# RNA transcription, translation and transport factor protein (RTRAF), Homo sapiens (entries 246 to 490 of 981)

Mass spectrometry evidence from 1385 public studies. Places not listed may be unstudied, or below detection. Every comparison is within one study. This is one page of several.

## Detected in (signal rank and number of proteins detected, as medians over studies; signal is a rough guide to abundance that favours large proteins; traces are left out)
trophoblast stem cells | #790 of 5200 (2 studies, 650 to 940)
induced neurons | #840 of 5900 (5 studies, 400 to 1200)
lung microvascular endothelial cells | #750 of 4600 (1 study)
A549 cells | #870 of 6200 (30 studies, middle half 640 to 1100)
RKO cells | #830 of 5600 (8 studies, middle half 610 to 1000)
peripheral blood leukocytes | #710 of 4100 (1 study)
embryonic stem cells | #940 of 7100 (6 studies, 230 to 3100)
LS1034 cells | #990 of 7900 (1 study)
OCI-AML5 cells | #860 of 5900 (1 study)
ES-2 cells | #780 of 4800 (1 study)
HCT-15 cells | #860 of 5900 (2 studies, 280 to 1400)
NCI-H23 cells | #830 of 5400 (2 studies, 730 to 930)
A431/CCKBR cells | #670 of 3500 (1 study)
RPMI-8226 cells | #780 of 4900 (3 studies, 600 to 950)
SK-MEL-147 cells | #1000 of 8000 (1 study)
SK-N-BE(2)-C cells | #780 of 4700 (1 study)
MEG-01 cells | #960 of 7300 (2 studies, 960 to 970)
bone marrow mesenchymal progenitor cells | #660 of 3500 (1 study)
left atrium | #820 of 5300 (1 study)
2102Ep cells | #640 of 3200 (1 study)
skeletal muscle myotubes | #660 of 3400 (2 studies, 630 to 700)
Tig120 fibroblasts | #670 of 3500 (1 study)
MM.1S cells | #850 of 5600 (8 studies, middle half 680 to 990)
A549 cells (Homo sapiens with Simian adenovirus Y25 with Severe acute respiratory syndrome coronavirus 2) | #910 of 6400 (1 study)
HUVEC | #880 of 6000 (7 studies, 530 to 2800)
adrenal medulla | #560 of 2400 (1 study)
SK-MEL-2 cells | #920 of 6600 (1 study)
HFF-1 cells (Homo sapiens with Human betaherpesvirus 5) | #810 of 5100 (1 study)
PNT1A cells | #830 of 5300 (1 study)
esophagus | #870 of 5800 (3 studies, 660 to 970)
articular chondrocytes | #970 of 7200 (1 study)
DLD-1 cells | #710 of 3800 (9 studies, middle half 550 to 790)
endothelial cells | #760 of 4300 (1 study)
HepG2 cells | #900 of 6200 (19 studies, middle half 840 to 1200)
bone marrow mesenchymal stem cells | #730 of 4000 (3 studies, 650 to 1200)
bone marrow mesenchymal stromal cells | #810 of 4800 (2 studies, 670 to 940)
NCI-H292 cells | #520 of 2000 (1 study)
HEK293 Flp-In cells | #1100 of 8400 (1 study)
LM3 cells | #850 of 5300 (1 study)
enteroids | #930 of 6300 (1 study)
AML cells | #900 of 6000 (3 studies, 670 to 1000)
brain organoids (Homo sapiens with Oropouche virus) | #840 of 5200 (1 study)
glioblastoma tumor | #660 of 3100 (1 study)
lung tumor | #810 of 4700 (5 studies, 700 to 1600)
SK-N-SH cells (Homo sapiens with West Nile virus) | #660 of 3200 (1 study)
CD4+CCR6+ T cells | #830 of 5000 (1 study)
IGROV1 cells | #840 of 5200 (1 study)
SW620 cells | #840 of 5000 (6 studies, 480 to 2000)
osteoblasts | #990 of 7100 (1 study)
HaCaT cells (Homo sapiens with Human alphaherpesvirus 1) | #900 of 5800 (1 study)
stratum corneum | #700 of 3500 (1 study)
MD55A3 cells | #1000 of 7700 (1 study)
differentiated neural progenitor cells | #910 of 5900 (1 study)
left ventricle | #840 of 5000 (5 studies, 580 to 1100)
HD-MB03 cells | #780 of 4300 (2 studies, 640 to 930)
SK-N-SH cells | #680 of 3300 (1 study)
22Rv1 cells | #860 of 5200 (7 studies, 300 to 1900)
OCI-AML3 cells | #780 of 4300 (3 studies, 780 to 1100)
cervical squamous cell carcinoma cells | #950 of 6300 (1 study)
endometrium | #750 of 4000 (1 study)
MDA-MB-468 cells | #890 of 5600 (5 studies, 600 to 1500)
SIG-M5 cells | #910 of 5800 (1 study)
HCC1937 cells | #760 of 4100 (1 study)
JJN-3 cells | #1100 of 8400 (1 study)
SK-MEL-28 cells | #1000 of 7000 (2 studies, 930 to 1100)
olfactory neuroepithelial cells | #650 of 2900 (1 study)
MM6 cells | #920 of 5900 (1 study)
bone marrow plasma cells | #840 of 4900 (2 studies, 580 to 1100)
ovarian tumor | #1000 of 7300 (3 studies, 850 to 1700)
iPSC-derived retinal pigment epithelium | #1000 of 7600 (1 study)
cholangiocytes | #1000 of 7500 (1 study)
MV4-11 cells | #960 of 6300 (6 studies, 760 to 1900)
EGI-1 cells | #920 of 5800 (1 study)
dental pulp stem cells | #800 of 4400 (1 study)
AGS cells | #880 of 5300 (3 studies, 810 to 940)
OKF6/TERT1 cells | #780 of 4100 (1 study)
induced regulatory T cells | #720 of 3500 (1 study)
OCI-AML2 cells | #880 of 5200 (2 studies, 800 to 960)
HEK293A cells | #800 of 4400 (1 study)
SW480 cells | #980 of 6500 (9 studies, middle half 860 to 1200)
OV231 cells | #1000 of 7200 (1 study)
A2780 cells | #960 of 6100 (4 studies, 460 to 1000)
AMO-1 cells | #770 of 3900 (2 studies, 460 to 1100)
placental villi | #700 of 3200 (1 study)
BLM cells | #1100 of 7700 (1 study)
pericytes (Homo sapiens with Human immunodeficiency virus 1 with Severe acute respiratory syndrome coronavirus 2) | #990 of 6500 (1 study)
exocrine pancreas parenchyma | #610 of 2500 (1 study)
ML-2 cells | #940 of 5800 (1 study)
cardiac organoids | #900 of 5200 (2 studies, 740 to 1100)
acute myeloid leukemia cells | #810 of 4300 (1 study)
WPMY-1 cells | #690 of 3100 (1 study)
293T cells (Homo sapiens with Severe acute respiratory syndrome coronavirus 2) | #1100 of 7600 (1 study)
LUHMES cells | #850 of 4700 (2 studies, 700 to 1000)
SK-N-SH cells (Homo sapiens with Japanese encephalitis virus) | #700 of 3200 (1 study)
naive pluripotent stem cells | #820 of 4300 (1 study)
RC-K8 cells | #1100 of 7800 (1 study)
podocytes | #620 of 2400 (1 study)
paraganglioma | #740 of 3500 (1 study)
dermal fibroblasts | #920 of 5300 (10 studies, middle half 760 to 1000)
craniopharyngioma | #760 of 3600 (1 study)
NCI-H1975 cells | #1100 of 7900 (1 study)
pancreatic ductal adenocarcinoma xenograft (Homo sapiens with Mus musculus) | #670 of 2800 (1 study)
PEER cells | #740 of 3400 (1 study)
Caki-1 cells | #670 of 2800 (2 studies, 390 to 950)
Huh7 cells (Homo sapiens with Severe acute respiratory syndrome coronavirus 2) | #970 of 5900 (2 studies, 450 to 1500)
exocrine pancreas | #970 of 5800 (2 studies, 920 to 1000)
right atrium | #920 of 5200 (2 studies, 820 to 1000)
AC16 cells | #1000 of 6500 (2 studies, 940 to 1100)
SK-N-BE(2) cells | #1000 of 6600 (2 studies, 830 to 1200)
NCI-H1650 cells | #740 of 3300 (1 study)
KARPAS-45 cells | #740 of 3400 (1 study)
H1792 cells | #690 of 2900 (1 study)
MCF-7 cells | #830 of 4200 (36 studies, middle half 620 to 990)
MDA-MB-231 cells | #880 of 4700 (35 studies, middle half 740 to 1100)
osteosarcoma cells | #1100 of 7100 (1 study)
DU145 cells | #1000 of 6200 (2 studies, 990 to 1000)
lung adenocarcinoma cells | #1100 of 7100 (2 studies, 1000 to 1200)
LNCaP AI cells | #1100 of 6700 (1 study)
prostate | #650 of 2500 (3 studies, 420 to 660)
Mono-Mac-6 cells | #1000 of 6000 (1 study)
urothelial tumor cells | #800 of 3700 (1 study)
CD3+ T cells | #730 of 3100 (1 study)
HPB-ALL cells | #740 of 3200 (1 study)
ABC-1 cells | #750 of 3300 (1 study)
T cells | #800 of 3700 (7 studies, 140 to 1900)
ARPE-19 cells | #1100 of 6600 (2 studies, 1000 to 1100)
COR-L24 cells | #1200 of 8500 (1 study)
prostate tumor orthograft (Homo sapiens with Mus musculus) | #710 of 3000 (1 study)
A549 cells (Homo sapiens with Severe acute respiratory syndrome coronavirus 2) | #840 of 4100 (4 studies, 440 to 1600)
skin fibroblasts | #840 of 4100 (8 studies, middle half 770 to 1100)
LOUCY cells | #800 of 3600 (1 study)
MFM223 and MDA-MB-231 cells | #1100 of 6900 (1 study)
cortex-derived Silk-Ovarioids | #320 of 580 (1 study)
activated CD4+ T cells | #780 of 3400 (1 study)
carotid atherosclerotic plaque | #730 of 3000 (2 studies, 670 to 790)
GP2d cells | #1000 of 6200 (1 study)
pancreatic islets | #910 of 4700 (3 studies, 860 to 920)
KMS-34 cells | #910 of 4700 (1 study)
valve interstitial cells | #1200 of 7600 (1 study)
patient-derived glioblastoma cells | #850 of 4100 (1 study)
EA.hy926 cells | #1200 of 7900 (2 studies, 620 to 1800)
KM12SM cells | #1100 of 6700 (1 study)
placental villi (Homo sapiens with Zika virus) | #760 of 3200 (1 study)
pancreatic tumor | #970 of 5100 (4 studies, 640 to 1200)
HFE145 cells | #660 of 2400 (1 study)
K562 cells | #1000 of 5900 (23 studies, middle half 850 to 1400)
NBL-S cells | #850 of 3900 (1 study)
SEM cells | #1200 of 8100 (1 study)
colon mucosa | #830 of 3700 (4 studies, 790 to 1100)
Kasumi-1 cells | #910 of 4500 (3 studies, 610 to 950)
heart left ventricle | #890 of 4300 (4 studies, 780 to 1000)
A431 cells | #1100 of 6200 (4 studies, 690 to 1400)
breast | #850 of 3900 (4 studies, 670 to 970)
cortical organoids | #950 of 4800 (5 studies, 360 to 1200)
SW480 and SW620 cells | #830 of 3700 (1 study)
HCT116 cells | #980 of 5100 (34 studies, middle half 860 to 1200)
Panc 10.05 cells | #1000 of 5500 (1 study)
bronchial epithelial cells (Homo sapiens with Severe acute respiratory syndrome coronavirus 2) | #1000 of 5400 (1 study)
peripheral blood mononuclear cells | #1100 of 6100 (4 studies, 610 to 1800)
HL-60 cells | #1000 of 5400 (5 studies, 430 to 2400)
NLF cells | #820 of 3600 (1 study)
bronchial epithelial cells (Homo sapiens with Severe acute respiratory syndrome-related coronavirus) | #1000 of 5400 (1 study)
medulla-derived Silk-Ovarioids | #330 of 580 (1 study)
pericytes (Homo sapiens with Severe acute respiratory syndrome coronavirus 2) | #1100 of 6500 (1 study)
colorectal tumor | #880 of 4000 (5 studies, 650 to 2400)
retinal pigment epithelium | #1200 of 7100 (1 study)
SKM-1 cells | #1100 of 6000 (1 study)
AsPC-1 cells | #880 of 4000 (3 studies, 860 to 1400)
Huh7 cells | #1200 of 6900 (13 studies, middle half 920 to 1600)
ovary | #840 of 3600 (2 studies, 620 to 1100)
UM-UC-3 cells | #900 of 4100 (2 studies, 800 to 1000)
OECM-1 cells | #1100 of 6700 (1 study)
451Lu cells | #880 of 4000 (1 study)
imBMEP-A cells | #830 of 3500 (1 study)
KM12 cells | #1000 of 5500 (2 studies, 600 to 1500)
HT-29 cells | #1200 of 7100 (6 studies, 990 to 2500)
stem cell-derived cerebral organoids | #1100 of 5600 (1 study)
SUP-T1 cells | #730 of 2700 (2 studies, 700 to 760)
DKFZ-BT40 cells | #1100 of 5600 (1 study)
glioblastoma cells | #860 of 3600 (5 studies, 320 to 1000)
iPSC-derived myoblasts | #1100 of 5700 (1 study)
high-grade glioma | #960 of 4600 (1 study)
jejunal mucosa | #1100 of 6400 (1 study)
frontal lobe | #780 of 3000 (1 study)
bone marrow leukemic blasts | #660 of 2200 (1 study)
urothelial tumoroids | #880 of 3800 (1 study)
Patu-T cells | #750 of 2800 (1 study)
HBEC3-KT cells | #970 of 4600 (1 study)
HGEK-16 gingival keratinocytes (Homo sapiens with Aggregatibacter actinomycetemcomitans) | #830 of 3300 (1 study)
TEX cells | #1200 of 6800 (1 study)
pericytes | #1200 of 6500 (1 study)
kidney organoids | #890 of 3800 (2 studies, 540 to 1200)
lymphoblastoid cells | #860 of 3600 (2 studies, 730 to 1000)
breast tumor | #900 of 3900 (6 studies, 690 to 1300)
pancreas | #970 of 4500 (5 studies, 800 to 1700)
NB4 cells | #1000 of 4900 (2 studies, 810 to 1200)
Calu-3 cells (Homo sapiens with Severe acute respiratory syndrome coronavirus 2) | #1200 of 7400 (4 studies, 580 to 1400)
A375 cells | #1100 of 5500 (15 studies, middle half 860 to 1200)
melanoma | #1200 of 7300 (3 studies, 800 to 1700)
KM12C cells | #1200 of 6800 (1 study)
NCI-H1568 cells | #1200 of 7200 (1 study)
perirhinal cortex | #1000 of 4900 (1 study)
CD4+ T cells | #1000 of 5200 (4 studies, 730 to 1100)
SCC61 cells | #840 of 3300 (1 study)
THP-1 cells (Homo sapiens with Semliki Forest virus) | #1000 of 4900 (1 study)
bronchoalveolar lavage fluid | #990 of 4600 (1 study)
MOLM-13 cells | #1000 of 4800 (4 studies, 790 to 2200)
neural stem cell spheroids | #750 of 2600 (1 study)
HEL cells | #1100 of 5500 (1 study)
OVSAHO cells | #1000 of 5000 (1 study)
T47D cells | #960 of 4300 (8 studies, middle half 880 to 1400)
Caki-2 cells | #670 of 2100 (2 studies, 610 to 740)
SK-BR-3 cells | #1100 of 5600 (3 studies, 650 to 1700)
testis | #920 of 3900 (2 studies, 470 to 1400)
brain microvascular endothelial cells | #1100 of 5300 (3 studies, 940 to 1200)
BEAS-2B cells | #1100 of 5100 (2 studies, 670 to 1400)
HGEK-16 gingival keratinocytes (Homo sapiens with Aggregatibacter aphrophilus) | #850 of 3300 (1 study)
SW1463 cells | #1400 of 8600 (1 study)
jejunal enterocytes | #1200 of 6200 (1 study)
lung | #860 of 3400 (9 studies, middle half 740 to 1300)
SK-MEL-239 cells | #1000 of 4700 (1 study)
foreskin fibroblasts | #820 of 3000 (3 studies, 630 to 890)
nasal epithelium ALI culture | #980 of 4300 (1 study)
ERα-CALUX cells | #1000 of 4700 (1 study)
THP-1 macrophages | #1000 of 4800 (8 studies, middle half 820 to 1300)
HepAD38 cells | #1000 of 4400 (1 study)
cerebellum | #920 of 3700 (4 studies, 810 to 1100)
T24 cells | #830 of 3000 (3 studies, 700 to 920)
astrocytes (Homo sapiens with Severe acute respiratory syndrome coronavirus 2) | #1100 of 5600 (1 study)
myoblasts | #790 of 2700 (2 studies, 530 to 1000)
HSMM-C3 cells | #980 of 4100 (1 study)
HaCaT cells | #730 of 2300 (10 studies, middle half 640 to 830)
frontal cortex | #930 of 3700 (5 studies, 750 to 2200)
MIA PaCa-2 cells | #1100 of 5200 (12 studies, middle half 800 to 1500)
MOLT-16 cells | #890 of 3400 (1 study)
Calu-3 cells | #1300 of 7400 (2 studies, 1300 to 1400)
pluripotent stem cells | #1200 of 5600 (1 study)
CA1 region of hippocampus | #1100 of 5300 (1 study)
HMEC-1 cells | #890 of 3300 (1 study)
H1299 cells | #1300 of 7300 (3 studies, 880 to 2400)
colon | #1000 of 4400 (7 studies, 950 to 2400)
granulosa cells | #980 of 4000 (4 studies, 570 to 1400)
HGEK-16 gingival keratinocytes (Homo sapiens with Aggregatibacter aphrophilus with Aggregatibacter actinomycetemcomitans) | #890 of 3300 (1 study)
Caco-2 cells | #1000 of 4500 (7 studies, 410 to 1900)
nasal epithelium ALI culture (Homo sapiens with Severe acute respiratory syndrome coronavirus 2) | #1000 of 4300 (1 study)